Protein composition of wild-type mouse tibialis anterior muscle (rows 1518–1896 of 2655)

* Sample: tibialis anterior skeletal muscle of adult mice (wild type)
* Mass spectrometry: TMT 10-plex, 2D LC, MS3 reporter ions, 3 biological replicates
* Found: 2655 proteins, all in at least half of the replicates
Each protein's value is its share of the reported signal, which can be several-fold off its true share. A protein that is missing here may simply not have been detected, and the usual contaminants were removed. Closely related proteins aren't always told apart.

| Gene | Description | Amount (ppm) |
| --- | --- | --- |
| Coq7 | NADPH-dependent 3-demethoxyubiquinone 3-hydroxylase, mitochondrial | 16 |
| Ran | GTP-binding nuclear protein Ran | 16 |
| Gpc1 | Glypican-1 | 16 |
| Dnajc19 | Mitochondrial import inner membrane translocase subunit TIM14 | 16 |
| Mcee | Methylmalonyl-CoA epimerase, mitochondrial | 16 |
| Man2a2 | Alpha-mannosidase 2x | 16 |
| Prkca | Protein kinase C alpha type | 16 |
| Drg1 | Developmentally-regulated GTP-binding protein 1 | 16 |
| Hm13 | Signal peptide peptidase | 16 |
| U2af2 | Splicing factor U2AF 65 kDa subunit | 15 |
| Sorbs1 | Sorbin and SH3 domain-containing protein 1 | 15 |
| Dhx9 | ATP-dependent RNA helicase A | 15 |
| Rras2 | Ras-related protein R-Ras2 | 15 |
| Acad12 | Acyl-Coenzyme A dehydrogenase family, member 12 | 15 |
| Agk | Acylglycerol kinase, mitochondrial | 15 |
| Endog | Endonuclease G, mitochondrial | 15 |
| Zc3h15 | Zinc finger CCCH domain-containing protein 15 | 15 |
| Marcks | Myristoylated alanine-rich C-kinase substrate | 15 |
| Atp6v1c1 | V-type proton ATPase subunit C 1 | 15 |
| Gcdh | Glutaryl-CoA dehydrogenase, mitochondrial | 15 |
| Agpat1 | 1-acyl-sn-glycerol-3-phosphate acyltransferase alpha | 15 |
| Rpl38 | Large ribosomal subunit protein eL38 | 15 |
| Tpm3-rs7 | Tropomyosin 3, related sequence 7 | 15 |
| Apex1 | DNA repair nuclease/redox regulator APEX1 | 15 |
| Rrbp1 | Ribosome-binding protein 1 | 15 |
| Uqcc1 | Ubiquinol-cytochrome c reductase complex assembly factor 1 | 15 |
| Dlg1 | Disks large homolog 1 | 15 |
| Shmt1 | Serine hydroxymethyltransferase, cytosolic | 15 |
| Fnta | Protein farnesyltransferase/geranylgeranyltransferase type-1 subunit alpha | 15 |
| Prpf19 | Pre-mRNA-processing factor 19 | 15 |
| Mrrf | Ribosome-recycling factor, mitochondrial | 15 |
| Pecam1 | Platelet endothelial cell adhesion molecule | 15 |
| Micu3 | Calcium uptake protein 3, mitochondrial | 15 |
| Sbds | Ribosome maturation protein SBDS | 15 |
| Mat2b | Methionine adenosyltransferase 2 subunit beta | 15 |
| Ambp | Protein AMBP | 15 |
| Rcsd1 | CapZ-interacting protein | 15 |
| Sh3glb1 | Endophilin-B1 | 15 |
| Fkbp8 | Peptidyl-prolyl cis-trans isomerase FKBP8 | 14 |
| Uchl1 | Ubiquitin carboxyl-terminal hydrolase isozyme L1 | 14 |
| Emc3 | ER membrane protein complex subunit 3 | 14 |
| Ubxn1 | UBX domain-containing protein 1 | 14 |
| Tom1l2 | TOM1-like protein 2 | 14 |
| Nfu1 | NFU1 iron-sulfur cluster scaffold homolog, mitochondrial | 14 |
| Ruvbl2 | RuvB-like 2 | 14 |
| Ndufaf2 | NADH dehydrogenase [ubiquinone] 1 alpha subcomplex assembly factor 2 | 14 |
| Ddah1 | N(G),N(G)-dimethylarginine dimethylaminohydrolase 1 | 14 |
| Nek9 | Serine/threonine-protein kinase Nek9 | 14 |
| Vamp5 | Vesicle-associated membrane protein 5 | 14 |
| Sec24c | SEC24 related gene family, member C (S. cerevisiae), isoform CRA_a | 14 |
| Mrps27 | Small ribosomal subunit protein mS27 | 14 |
| Myh14 | Myosin-14 | 14 |
| Slc12a2 | Solute carrier family 12 member 2 | 14 |
| Tspan8 | Tetraspanin-8 | 14 |
| Nos1 | Nitric oxide synthase 1 | 14 |
| Iba57 | Iron-sulfur cluster assembly factor IBA57, mitochondrial | 14 |
| Esyt2 | Extended synaptotagmin-2 | 14 |
| Emc8 | ER membrane protein complex subunit 8 | 14 |
| Sfpq | Splicing factor, proline- and glutamine-rich | 14 |
| Dad1 | Dolichyl-diphosphooligosaccharide--protein glycosyltransferase subunit DAD1 | 14 |
| Cpox | Oxygen-dependent coproporphyrinogen-III oxidase, mitochondrial | 14 |
| Fbl | rRNA 2'-O-methyltransferase fibrillarin | 14 |
| Tmed10 | Transmembrane emp24 domain-containing protein 10 | 14 |
| Lrrc47 | Leucine-rich repeat-containing protein 47 | 14 |
| Plbd2 | Putative phospholipase B-like 2 | 14 |
| Ptgr3 | Prostaglandin reductase-3 | 14 |
| Dpep1 | Dipeptidase 1 | 14 |
| Fam136a | Protein FAM136A | 14 |
| Cnpy2 | Protein canopy homolog 2 | 14 |
| Cd81 | CD81 antigen | 14 |
| Arl1 | ADP-ribosylation factor-like protein 1 | 14 |
| Scfd1 | Sec1 family domain-containing protein 1 | 14 |
| Tubb5 | Tubulin beta-5 chain | 14 |
| Tsnax | Translin-associated protein X | 14 |
| Ruvbl1 | RuvB-like 1 | 14 |
| Rabggtb | Geranylgeranyl transferase type-2 subunit beta | 14 |
| Emc7 | Endoplasmic reticulum membrane protein complex subunit 7 | 14 |
| Alkbh3 | Alpha-ketoglutarate-dependent dioxygenase alkB homolog 3 | 14 |
| Bckdk | Branched-chain alpha-ketoacid dehydrogenase kinase | 14 |
| Aip | AH receptor-interacting protein | 14 |
| Mrpl53 | Large ribosomal subunit protein mL53 | 14 |
| Tiprl | TIP41-like protein | 14 |
| Atpaf2 | ATP synthase mitochondrial F1 complex assembly factor 2 | 14 |
| Gcn1 | Stalled ribosome sensor GCN1 | 14 |
| Dffa | DNA fragmentation factor subunit alpha | 14 |
| Hnrnpa1 | Heterogeneous nuclear ribonucleoprotein A1 | 14 |
| Mknk1 | MAP kinase-interacting serine/threonine-protein kinase 1 | 13 |
| Tjp1 | Tight junction protein 1 | 13 |
| Tomm22 | Mitochondrial import receptor subunit TOM22 homolog | 13 |
| Tom1 | Target of Myb1 membrane trafficking protein | 13 |
| Cnn3 | Calponin-3 | 13 |
| Ssb | Lupus La protein homolog | 13 |
| Apoa2 | Apolipoprotein A-II | 13 |
| Osbpl1a | Oxysterol-binding protein-related protein 1 | 13 |
| Echdc1 | Ethylmalonyl-CoA decarboxylase | 13 |
| Arpp19 | cAMP-regulated phosphoprotein 19 | 13 |
| Sf3a1 | Splicing factor 3A subunit 1 | 13 |
| Arl2 | ADP-ribosylation factor-like protein 2 | 13 |
| Irgm1 | Immunity-related GTPase family M protein 1 | 13 |
| Anpep | Aminopeptidase N | 13 |
| Ecsit | Evolutionarily conserved signaling intermediate in Toll pathway, mitochondrial | 13 |
| Rexo2 | Oligoribonuclease, mitochondrial | 13 |
| Stk38 | Serine/threonine-protein kinase 38 | 13 |
| Cds2 | Phosphatidate cytidylyltransferase 2 | 13 |
| Coasy | Bifunctional coenzyme A synthase | 13 |
| Aldh3a2 | Aldehyde dehydrogenase family 3 member A2 | 13 |
| Vps25 | Vacuolar protein-sorting-associated protein 25 | 13 |
| Sec31b | Protein transport protein Sec31B | 13 |
| Ciapin1 | Anamorsin | 13 |
| Eif3k | Eukaryotic translation initiation factor 3 subunit K | 13 |
| Amacr | Alpha-methylacyl-CoA racemase | 13 |
| Hnrnpr | Heterogeneous nuclear ribonucleoprotein R | 13 |
| Cttn | Src substrate cortactin | 13 |
| Gfus | GDP-L-fucose synthase | 13 |
| Trim28 | Transcription intermediary factor 1-beta | 13 |
| Lman2 | Vesicular integral-membrane protein VIP36 | 13 |
| Psme4 | Proteasome activator complex subunit 4 | 13 |
| Col18a1 | Collagen alpha-1(XVIII) chain | 13 |
| Asl | Argininosuccinate lyase | 13 |
| Fasn | Fatty acid synthase | 12 |
| Pfdn4 | Prefoldin subunit 4 | 12 |
| Mmab | Corrinoid adenosyltransferase MMAB | 12 |
| Mrpl13 | Large ribosomal subunit protein uL13m | 12 |
| Eftud2 | 116 kDa U5 small nuclear ribonucleoprotein component | 12 |
| Ubap2l | Ubiquitin-associated protein 2-like | 12 |
| Ggct | Gamma-glutamylcyclotransferase | 12 |
| Myorg | Myogenesis-regulating glycosidase | 12 |
| Nit1 | Deaminated glutathione amidase | 12 |
| Btf3 | Transcription factor BTF3 | 12 |
| Abcf3 | ATP-binding cassette sub-family F member 3 | 12 |
| Lsm2 | U6 snRNA-associated Sm-like protein LSm2 | 12 |
| Ccdc134 | Coiled-coil domain-containing protein 134 | 12 |
| Mospd1 | Motile sperm domain-containing protein 1 | 12 |
| Cav2 | Caveolin-2 | 12 |
| Hbs1l | HBS1-like protein | 12 |
| Atp2b1 | Plasma membrane calcium-transporting ATPase 1 | 12 |
| Rab3a | Ras-related protein Rab-3A | 12 |
| Lrrc59 | Leucine-rich repeat-containing protein 59 | 12 |
| Prkcq | Protein kinase C theta type | 12 |
| Niban1 | Protein Niban 1 | 12 |
| Capg | Macrophage-capping protein | 12 |
| Dnajc8 | DnaJ homolog subfamily C member 8 | 12 |
| Dazap1 | DAZ-associated protein 1 | 12 |
| Ppil1 | Peptidyl-prolyl cis-trans isomerase-like 1 | 12 |
| Lmod3 | Leiomodin-3 | 12 |
| Pitpnb | Phosphatidylinositol transfer protein beta isoform | 12 |
| Fam98b | Protein FAM98B | 12 |
| Ssbp1 | Single-stranded DNA-binding protein, mitochondrial | 12 |
| Ptrhd1 | Putative peptidyl-tRNA hydrolase PTRHD1 | 12 |
| Fkbp4 | Peptidyl-prolyl cis-trans isomerase FKBP4 | 12 |
| Matr3 | Matrin-3 | 12 |
| Cpne3 | Copine-3 | 12 |
| Tinagl1 | Tubulointerstitial nephritis antigen-like | 12 |
| Eif3m | Eukaryotic translation initiation factor 3 subunit M | 12 |
| Stx12 | Syntaxin-12 | 12 |
| Mtres1 | Mitochondrial transcription rescue factor 1 | 11 |
| Ubqln4 | Ubiquilin-4 | 11 |
| Hspa4l | Heat shock 70 kDa protein 4L | 11 |
| Gmfb | Glia maturation factor beta | 11 |
| Pnpt1 | Polyribonucleotide nucleotidyltransferase 1, mitochondrial | 11 |
| Rheb | GTP-binding protein Rheb | 11 |
| Cbx3 | Chromobox protein homolog 3 | 11 |
| Snx3 | Sorting nexin-3 | 11 |
| Tm9sf2 | Transmembrane 9 superfamily member 2 | 11 |
| Slk | STE20-like serine/threonine-protein kinase | 11 |
| Set | Protein SET | 11 |
| Sec31a | Protein transport protein Sec31A | 11 |
| Nudc | Nuclear migration protein nudC | 11 |
| Sun1 | SUN domain-containing protein 1 | 11 |
| Ighg2c | Immunoglobulin heavy constant gamma 2C | 11 |
| Mrc1 | Macrophage mannose receptor 1 | 11 |
| Hmbs | Porphobilinogen deaminase | 11 |
| Copb2 | Coatomer subunit beta' | 11 |
| Prpsap1 | Phosphoribosyl pyrophosphate synthase-associated protein 1 | 11 |
| Erp29 | Endoplasmic reticulum resident protein 29 | 11 |
| Syne1 | Nesprin-1 | 11 |
| Reep1 | Receptor expression-enhancing protein 1 | 11 |
| Chmp4b | Charged multivesicular body protein 4b | 11 |
| Ilf3 | Interleukin enhancer-binding factor 3 | 11 |
| Snx12 | Sorting nexin-12 | 11 |
| Ckap4 | Cytoskeleton-associated protein 4 | 11 |
| Tha1 | L-threonine aldolase | 11 |
| Timm9 | Mitochondrial import inner membrane translocase subunit Tim9 | 11 |
| Gimap4 | GTPase IMAP family member 4 | 11 |
| Pptc7 | Protein phosphatase PTC7 homolog | 11 |
| Cd9 | CD9 antigen | 11 |
| Efemp1 | EGF-containing fibulin-like extracellular matrix protein 1 | 11 |
| Denr | Density-regulated protein | 11 |
| Rhot2 | Mitochondrial Rho GTPase 2 | 11 |
| Slc3a2 | Amino acid transporter heavy chain SLC3A2 | 11 |
| Iscu | Iron-sulfur cluster assembly enzyme ISCU | 11 |
| Vps36 | Vacuolar protein-sorting-associated protein 36 | 11 |
| Faf1 | FAS-associated factor 1 | 11 |
| Dusp29 | Dual specificity phosphatase 29 | 11 |
| C4b | Complement C4-B | 11 |
| Ppp3cb | Serine/threonine-protein phosphatase 2B catalytic subunit beta isoform | 11 |
| Rpia | Ribose-5-phosphate isomerase | 11 |
| Epb41l2 | Band 4.1-like protein 2 | 11 |
| Apoe | Apolipoprotein E | 11 |
| Rrm1 | Ribonucleoside-diphosphate reductase large subunit | 11 |
| Prpf8 | Pre-mRNA-processing-splicing factor 8 | 11 |
| Tfrc | Transferrin receptor protein 1 | 11 |
| Steap4 | Metalloreductase STEAP4 | 11 |
| Fdx2 | Ferredoxin-2, mitochondrial | 11 |
| Memo1 | Protein MEMO1 | 11 |
| Rps6ka3 | Ribosomal protein S6 kinase alpha-3 | 11 |
| Pdcd6 | Programmed cell death protein 6 | 11 |
| Eif3g | Eukaryotic translation initiation factor 3 subunit G | 11 |
| Pelo | Protein pelota homolog | 10 |
| Mecp2 | Methyl-CpG-binding protein 2 | 10 |
| Rida | 2-iminobutanoate/2-iminopropanoate deaminase | 10 |
| Hikeshi | Protein Hikeshi | 10 |
| Dnajc5 | DnaJ homolog subfamily C member 5 | 10 |
| Selenot | Thioredoxin reductase-like selenoprotein T | 10 |
| Emd | Emerin | 10 |
| Mrps5 | Small ribosomal subunit protein uS5m | 10 |
| Trim54 | Tripartite motif-containing protein 54 | 10 |
| Fam98a | Protein FAM98A | 10 |
| Skic3 | Superkiller complex protein 3 | 10 |
| Nucb1 | Nucleobindin-1 | 10 |
| Tmx2 | Thioredoxin-related transmembrane protein 2 | 10 |
| Nrdc | Nardilysin | 10 |
| Spg7 | Mitochondrial inner membrane m-AAA protease component paraplegin | 10 |
| Ccdc47 | PAT complex subunit CCDC47 | 10 |
| Jpt1 | Jupiter microtubule associated homolog 1 | 10 |
| Msrb3 | Methionine-R-sulfoxide reductase B3, mitochondrial | 10 |
| Lsm7 | U6 snRNA-associated Sm-like protein LSm7 | 10 |
| Epb42 | Protein 4.2 | 10 |
| Mrps9 | Small ribosomal subunit protein uS9m | 10 |
| Serhl | Serine hydrolase-like protein | 9.9 |
| Sec11a | Signal peptidase complex catalytic subunit SEC11A | 9.9 |
| Acy1 | Aminoacylase-1 | 9.9 |
| Sntb2 | Beta-2-syntrophin | 9.9 |
| Rtn3 | Reticulon-3 | 9.9 |
| Usp24 | Ubiquitin carboxyl-terminal hydrolase 24 | 9.9 |
| Actr10 | Actin-related protein 10 | 9.9 |
| Atp6v1e1 | V-type proton ATPase subunit E 1 | 9.8 |
| Ociad2 | OCIA domain-containing protein 2 | 9.8 |
| Dhodh | Dihydroorotate dehydrogenase (quinone), mitochondrial | 9.8 |
| Clptm1 | Putative lipid scramblase CLPTM1 | 9.8 |
| Ppp2r5d | Serine/threonine-protein phosphatase 2A 56 kDa regulatory subunit | 9.8 |
| Myo1b | Unconventional myosin-Ib | 9.8 |
| Rbbp7 | Histone-binding protein RBBP7 | 9.7 |
| Lpp | Lipoma-preferred partner homolog | 9.7 |
| Erlin2 | Erlin-2 | 9.7 |
| Col5a2 | Collagen alpha-2(V) chain | 9.7 |
| Oxsm | 3-oxoacyl-[acyl-carrier-protein] synthase, mitochondrial | 9.7 |
| Cope | Coatomer subunit epsilon | 9.7 |
| Eln | Elastin | 9.6 |
| Gnpat | Dihydroxyacetone phosphate acyltransferase | 9.6 |
| Bles03 | UPF0696 protein C11orf68 homolog | 9.6 |
| Elavl1 | ELAV-like protein 1 | 9.6 |
| Carns1 | Carnosine synthase 1 | 9.6 |
| Nt5c | 5'(3')-deoxyribonucleotidase, cytosolic type | 9.6 |
| Stxbp3 | Syntaxin-binding protein 3 | 9.6 |
| Snf8 | Vacuolar-sorting protein SNF8 | 9.5 |
| Bpnt2 | Golgi-resident adenosine 3',5'-bisphosphate 3'-phosphatase | 9.5 |
| Grn | Progranulin | 9.5 |
| Ptcd3 | Small ribosomal subunit protein mS39 | 9.5 |
| Qrsl1 | Glutamyl-tRNA(Gln) amidotransferase subunit A, mitochondrial | 9.5 |
| Vps13c | Intermembrane lipid transfer protein VPS13C | 9.4 |
| Snx27 | Sorting nexin-27 | 9.4 |
| Dcun1d2 | DCN1-like protein 2 | 9.4 |
| Hypk | Huntingtin-interacting protein K | 9.4 |
| Mlip | Muscular LMNA-interacting protein | 9.4 |
| Mtdh | Protein LYRIC | 9.4 |
| Acss2 | Acetyl-coenzyme A synthetase, cytoplasmic | 9.3 |
| Myl4 | Myosin light chain 4 | 9.3 |
| Tmed5 | Transmembrane emp24 domain-containing protein 5 | 9.3 |
| Cd34 | Hematopoietic progenitor cell antigen CD34 | 9.3 |
| Lmo7 | LIM domain only 7 | 9.3 |
| Clpb | Mitochondrial disaggregase | 9.3 |
| Mrpl49 | Large ribosomal subunit protein mL49 | 9.3 |
| Itga6 | Integrin alpha-6 | 9.3 |
| Rsl1d1 | Ribosomal L1 domain-containing protein 1 | 9.3 |
| Mettl26 | Methyltransferase-like 26 | 9.3 |
| Tpm3 | Tropomyosin alpha-3 chain | 9.2 |
| Hnrnpdl | Heterogeneous nuclear ribonucleoprotein D-like | 9.2 |
| Mipep | Mitochondrial intermediate peptidase | 9.2 |
| Dnase1l1 | Deoxyribonuclease-1-like 1 | 9.2 |
| Nme1 | Nucleoside diphosphate kinase A | 9.2 |
| Mrpl45 | Large ribosomal subunit protein mL45 | 9.1 |
| Pfdn6 | Prefoldin subunit 6 | 9.1 |
| Mrpl14 | Large ribosomal subunit protein uL14m | 9.1 |
| Mfap4 | Microfibril-associated glycoprotein 4 | 9.1 |
| Pgm2 | Phosphopentomutase | 9.1 |
| Rab5a | Ras-related protein Rab-5A | 9.1 |
| Tmem182 | Transmembrane protein 182 | 9.1 |
| Mrpl11 | Large ribosomal subunit protein uL11m | 9.1 |
| Lars2 | Probable leucine--tRNA ligase, mitochondrial | 9.1 |
| Adipoq | Adiponectin | 9.1 |
| Scarb2 | Lysosome membrane protein 2 | 9.1 |
| Ap2s1 | AP-2 complex subunit sigma | 9 |
| Tpd52 | Tumor protein D52 | 9 |
| Col5a3 | Collagen type V alpha 3 chain | 9 |
| Ewsr1 | RNA-binding protein EWS | 9 |
| Lrrc2 | Leucine-rich repeat-containing protein 2 | 9 |
| Bcs1l | Mitochondrial chaperone BCS1 | 8.9 |
| Mrpl10 | Large ribosomal subunit protein uL10m | 8.9 |
| Tacc2 | Transforming acidic coiled-coil-containing protein 2 | 8.9 |
| Caprin1 | Caprin-1 | 8.8 |
| Thnsl2 | Threonine synthase-like 2 | 8.8 |
| Chmp2b | Charged multivesicular body protein 2b | 8.8 |
| Cyp4f39 | Cytochrome P450, family 4, subfamily f, polypeptide 39 | 8.8 |
| Ctsz | Cathepsin Z | 8.8 |
| Psme3 | Proteasome activator complex subunit 3 | 8.8 |
| Snap23 | Synaptosomal-associated protein 23 | 8.8 |
| Ostf1 | Osteoclast-stimulating factor 1 | 8.8 |
| Isg15 | Ubiquitin-like protein ISG15 | 8.8 |
| Appl1 | DCC-interacting protein 13-alpha | 8.8 |
| Stoml2 | Stomatin-like protein 2, mitochondrial | 8.7 |
| Parva | Alpha-parvin | 8.7 |
| Arih2 | E3 ubiquitin-protein ligase ARIH2 | 8.7 |
| Hgs | Hepatocyte growth factor-regulated tyrosine kinase substrate | 8.7 |
| Ufl1 | E3 UFM1-protein ligase 1 | 8.7 |
| Lifr | Leukemia inhibitory factor receptor | 8.7 |
| Mmgt1 | ER membrane protein complex subunit 5 | 8.7 |
| Ddah2 | Putative hydrolase DDAH2 | 8.7 |
| Cbx1 | Chromobox protein homolog 1 | 8.7 |
| Cotl1 | Coactosin-like protein | 8.6 |
| Snrnp200 | U5 small nuclear ribonucleoprotein 200 kDa helicase | 8.6 |
| Uba6 | Ubiquitin-like modifier-activating enzyme 6 | 8.6 |
| Mfge8 | Lactadherin | 8.6 |
| Klc2 | Kinesin light chain 2 | 8.6 |
| Ddt | D-dopachrome decarboxylase | 8.6 |
| Rpl3 | Large ribosomal subunit protein uL3 | 8.6 |
| Parp3 | Protein mono-ADP-ribosyltransferase PARP3 | 8.6 |
| Ap1g1 | AP-1 complex subunit gamma-1 | 8.6 |
| Hnrnpll | Heterogeneous nuclear ribonucleoprotein L-like | 8.6 |
| Syne2 | Nesprin-2 | 8.5 |
| Ftl1 | Ferritin light chain 1 | 8.5 |
| Bag2 | BAG family molecular chaperone regulator 2 | 8.5 |
| Sf3b2 | Splicing factor 3B subunit 2 | 8.5 |
| Rdh13 | Retinol dehydrogenase 13 | 8.5 |
| H1-1 | Histone H1.1 | 8.4 |
| Naalad2 | N-acetylated-alpha-linked acidic dipeptidase 2 | 8.4 |
| Cnksr1 | Connector enhancer of kinase suppressor of Ras 1 | 8.4 |
| Eif1 | Eukaryotic translation initiation factor 1 | 8.4 |
| Synj2bp | Synaptojanin-2-binding protein | 8.4 |
| Ank2 | Ankyrin-2 | 8.4 |
| Arl3 | ADP-ribosylation factor-like protein 3 | 8.4 |
| Cutc | Copper homeostasis protein cutC homolog | 8.3 |
| Fkbp9 | Peptidyl-prolyl cis-trans isomerase FKBP9 | 8.3 |
| Alpl | Alkaline phosphatase, tissue-nonspecific isozyme | 8.3 |
| Lamp1 | Lysosome-associated membrane glycoprotein 1 | 8.3 |
| Msi2 | RNA-binding protein Musashi homolog 2 | 8.3 |
| Mrpl1 | Large ribosomal subunit protein uL1m | 8.2 |
| Prob1 | Proline-rich basic protein 1 | 8.2 |
| Eif2b3 | Eukaryotic translation initiation factor 2B, subunit 3 | 8.2 |
| G3bp2 | Ras GTPase-activating protein-binding protein 2 | 8.2 |
| Arf5 | ADP-ribosylation factor 5 | 8.2 |
| Srp72 | Signal recognition particle subunit SRP72 | 8.2 |
| Anp32e | Acidic leucine-rich nuclear phosphoprotein 32 family member E | 8.2 |
| Myoc | Myocilin | 8.2 |
| Clpx | ATP-dependent clpX-like chaperone, mitochondrial | 8.2 |
| Lman1 | Protein ERGIC-53 | 8.2 |
| Atxn10 | Ataxin-10 | 8.2 |
| Enoph1 | Enolase-phosphatase E1 | 8.1 |
| Mrps15 | Small ribosomal subunit protein uS15m | 8.1 |
| Camk1 | Calcium/calmodulin-dependent protein kinase type 1 | 8.1 |
| Srsf2 | Serine/arginine-rich splicing factor 2 | 8.1 |
| Ctsa | Lysosomal protective protein | 8.1 |
| Lman2l | VIP36-like protein | 8.1 |
| Clasp2 | CLIP-associating protein 2 | 8.1 |
| Ighm | Immunoglobulin heavy constant mu | 8 |
| Lpcat3 | Lysophospholipid acyltransferase 5 | 8 |
| Inpp1 | Inositol polyphosphate 1-phosphatase | 8 |
| Ccdc51 | Mitochondrial potassium channel | 8 |
| Usp7 | Ubiquitin carboxyl-terminal hydrolase 7 | 8 |
| Ube2h | Ubiquitin-conjugating enzyme E2 H | 8 |
| Sars2 | Serine--tRNA ligase, mitochondrial | 8 |
| Samhd1 | Deoxynucleoside triphosphate triphosphohydrolase SAMHD1 | 7.9 |
| Mff | Mitochondrial fission factor | 7.9 |
| Trappc4 | Trafficking protein particle complex subunit 4 | 7.9 |
| Mettl21c | Protein-lysine methyltransferase METTL21C | 7.9 |
| Optn | Optineurin | 7.9 |
| Hsdl1 | Inactive hydroxysteroid dehydrogenase-like protein 1 | 7.9 |
| Mcam | Cell surface glycoprotein MUC18 | 7.9 |
| Fubp1 | Far upstream element-binding protein 1 | 7.8 |